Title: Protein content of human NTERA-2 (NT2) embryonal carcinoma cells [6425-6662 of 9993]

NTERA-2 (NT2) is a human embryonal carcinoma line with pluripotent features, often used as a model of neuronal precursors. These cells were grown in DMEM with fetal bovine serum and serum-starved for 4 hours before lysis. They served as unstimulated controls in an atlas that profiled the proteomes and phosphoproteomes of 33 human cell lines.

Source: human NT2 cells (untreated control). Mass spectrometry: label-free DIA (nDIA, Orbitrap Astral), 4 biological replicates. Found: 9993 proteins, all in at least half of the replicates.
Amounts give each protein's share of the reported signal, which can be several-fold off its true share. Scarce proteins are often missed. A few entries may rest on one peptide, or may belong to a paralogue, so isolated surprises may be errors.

CCDC83: 9.3 ppm; PIK3CA: 9.2 ppm; RGP1: 9.2 ppm; FHIP2B: 9.2 ppm; EFHD1: 9.2 ppm; CIR1: 9.2 ppm; RAD1: 9.2 ppm; ATRN: 9.2 ppm; BRF1: 9.2 ppm; CRYBG3: 9.2 ppm; MTG2: 9.2 ppm; CCNT1: 9.2 ppm; ICE2: 9.2 ppm; HDAC5: 9.2 ppm; CPEB2: 9.2 ppm; SETDB2: 9.2 ppm; USP46: 9.2 ppm; TMEM59: 9.2 ppm; HELB: 9.2 ppm; SLC30A6: 9.1 ppm; XPR1: 9.1 ppm; RSAD1: 9.1 ppm; BRMS1: 9.1 ppm; FBXO45: 9.1 ppm; UCK1: 9.1 ppm; MED13: 9.1 ppm; ING1: 9.1 ppm; JAGN1: 9.1 ppm; UBASH3B: 9.1 ppm.
RAB29: 9.1 ppm; TOX3: 9.1 ppm; IL1RAP: 9.1 ppm; CENPN: 9.1 ppm; TTF1: 9.1 ppm; ZNF444: 9.1 ppm; PKIG: 9.1 ppm; WRAP73: 9.1 ppm; MLX: 9.1 ppm; CUEDC2: 9.1 ppm; ETV3: 9.1 ppm; PACC1: 9.1 ppm; KBTBD2: 9.1 ppm; CEP55: 9.1 ppm; CSNK1G1: 9.1 ppm; KIFAP3: 9.1 ppm; MED9: 9.1 ppm; CC2D2A: 9.1 ppm; AMOTL2: 9.1 ppm; SLC39A1: 9.1 ppm; NR2F6: 9.1 ppm; KIF7: 9 ppm; ANK1: 9 ppm; SPRYD7: 9 ppm; TRIM4: 9 ppm; TMEM65: 9 ppm; RPL26L1: 9 ppm; UQCR11: 9 ppm; NADK: 9 ppm.
IBTK: 9 ppm; PRKAB2: 9 ppm; NFATC1: 9 ppm; ULK3: 9 ppm; NSD1: 9 ppm; FBXO28: 9 ppm; NICOL1: 9 ppm; GID4: 9 ppm; DOCK10: 9 ppm; SLC39A3: 9 ppm; PFKFB3: 9 ppm; IFT140: 9 ppm; PLCB4: 9 ppm; COMMD6: 9 ppm; BRCA2: 9 ppm; GSE1: 9 ppm; RABL2A: 9 ppm; ECEL1: 8.9 ppm; MT-CO3: 8.9 ppm; FBXL6: 8.9 ppm; ERBB3: 8.9 ppm; DCAF11: 8.9 ppm; COL6A3: 8.9 ppm; DCHS1: 8.9 ppm; SCD5: 8.9 ppm; SZT2: 8.9 ppm; TMEM237: 8.9 ppm; SEC22A: 8.9 ppm; TRIM47: 8.9 ppm.
PRR12: 8.9 ppm; TSPAN13: 8.9 ppm; PROSER1: 8.9 ppm; MYSM1: 8.9 ppm; SLC35A3: 8.9 ppm; NOS1AP: 8.9 ppm; SGO2: 8.9 ppm; SPIN2B: 8.9 ppm; ERCC1: 8.9 ppm; XRCC3: 8.9 ppm; NTAN1: 8.9 ppm; GYG2: 8.9 ppm; EPHX2: 8.9 ppm; ERICH1: 8.9 ppm; ANGEL1: 8.9 ppm; CENPK: 8.9 ppm; R3HDM1: 8.9 ppm; ITGA1: 8.9 ppm; DCP2: 8.8 ppm; GALNT14: 8.8 ppm; XYLB: 8.8 ppm; IL17RA: 8.8 ppm; OTX2: 8.8 ppm; PIMREG: 8.8 ppm; ANKRD13D: 8.8 ppm; DZIP3: 8.8 ppm; NME6: 8.8 ppm; UHRF2: 8.8 ppm; KBTBD11: 8.8 ppm.
CAVIN3: 8.8 ppm; TMEM63B: 8.8 ppm; PMEL: 8.8 ppm; DCUN1D3: 8.8 ppm; COMMD8: 8.8 ppm; BORCS6: 8.8 ppm; PIAS1: 8.8 ppm; DAPK1: 8.8 ppm; GABPB1: 8.8 ppm; MFHAS1: 8.8 ppm; LRATD2: 8.8 ppm; TMEM50A: 8.8 ppm; APC: 8.8 ppm; RECQL4: 8.8 ppm; TMEM222: 8.8 ppm; AMMECR1L: 8.8 ppm; IFT56: 8.8 ppm; FKBP7: 8.7 ppm; SLC5A3: 8.7 ppm; PSEN1: 8.7 ppm; YIPF1: 8.7 ppm; KSR1: 8.7 ppm; PBX1: 8.7 ppm; PREX1: 8.7 ppm; DIP2C: 8.7 ppm; TTYH1: 8.7 ppm; ANTXR1: 8.7 ppm; TMEM259: 8.7 ppm; GATM: 8.7 ppm.
SEZ6L2: 8.7 ppm; REXO1: 8.7 ppm; LENG9: 8.7 ppm; TTL: 8.7 ppm; PTPRK: 8.7 ppm; BCL7C: 8.7 ppm; TMEM186: 8.7 ppm; B4GALT1: 8.7 ppm; TUBA8: 8.7 ppm; NEIL2: 8.7 ppm; KANSL3: 8.7 ppm; FAM83H: 8.7 ppm; PORCN: 8.7 ppm; ASXL1: 8.7 ppm; SMIM12: 8.7 ppm; RP9: 8.7 ppm; CCNT2: 8.7 ppm; ZDHHC18: 8.6 ppm; LIN54: 8.6 ppm; WDTC1: 8.6 ppm; TAF1A: 8.6 ppm; E2F5: 8.6 ppm; FXYD6: 8.6 ppm; LRCH1: 8.6 ppm; LRR1: 8.6 ppm; KPTN: 8.6 ppm; ITPR1: 8.6 ppm; TRIML2: 8.6 ppm; TRMT10A: 8.6 ppm.
NCKAP5L: 8.6 ppm; BCOR: 8.6 ppm; GMPR: 8.6 ppm; MALSU1: 8.6 ppm; PALM3: 8.6 ppm; IFRD1: 8.5 ppm; SYTL2: 8.5 ppm; KLHL25: 8.5 ppm; PANK2: 8.5 ppm; GON7: 8.5 ppm; TATDN3: 8.5 ppm; SLC26A2: 8.5 ppm; LAGE3: 8.5 ppm; MCC: 8.5 ppm; PIGBOS1: 8.5 ppm; RNF170: 8.5 ppm; BCKDHB: 8.5 ppm; PNMA2: 8.5 ppm; CLK3: 8.5 ppm; DNAJB5: 8.5 ppm; TADA2A: 8.5 ppm; LNX2: 8.5 ppm; RNF26: 8.5 ppm; ST7: 8.5 ppm; NEDD4: 8.5 ppm; AKIP1: 8.5 ppm; GLI2: 8.5 ppm; METTL8: 8.5 ppm; ATRIP: 8.5 ppm.
ZNF516: 8.5 ppm; CYGB: 8.5 ppm; PLAAT3: 8.4 ppm; PPP2R3B: 8.4 ppm; SREBF2: 8.4 ppm; HSD17B8: 8.4 ppm; MCM10: 8.4 ppm; NF2: 8.4 ppm; STK11IP: 8.4 ppm; FBXO42: 8.4 ppm; ANPEP: 8.4 ppm; EPHB2: 8.4 ppm; SLC37A4: 8.4 ppm; DEPDC7: 8.4 ppm; CENPQ: 8.4 ppm; C15orf40: 8.4 ppm; RFWD3: 8.4 ppm; CENPL: 8.4 ppm; MGMT: 8.4 ppm; CHN1: 8.4 ppm; SMUG1: 8.4 ppm; KAT14: 8.4 ppm; C2orf76: 8.4 ppm; TULP3: 8.4 ppm; RIOK3: 8.4 ppm; R3HCC1: 8.4 ppm; ATF6: 8.4 ppm; PDZD4: 8.4 ppm; ENOSF1: 8.4 ppm.
RPUSD4: 8.4 ppm; EME1: 8.4 ppm; TADA3: 8.4 ppm; ARHGAP28: 8.4 ppm; ZNF48: 8.4 ppm; APLF: 8.3 ppm.